Protein kinase superfamily protein (At1g52540) in Arabidopsis thaliana [AT1G52540]

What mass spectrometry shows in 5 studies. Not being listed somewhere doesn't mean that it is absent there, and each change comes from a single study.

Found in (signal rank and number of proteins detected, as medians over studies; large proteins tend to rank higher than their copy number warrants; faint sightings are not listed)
- root  rank 3700 of 6200 (2 studies, 3100 to 4300)
- whole plant  rank 5900 of 10000 (1 study)

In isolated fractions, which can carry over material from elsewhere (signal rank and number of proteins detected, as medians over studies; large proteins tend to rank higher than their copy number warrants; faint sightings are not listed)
- cultured cells, clathrin-coated vesicles  rank 560 of 3400 (1 study)
- root, plasma membrane  rank 1200 of 4800 (1 study)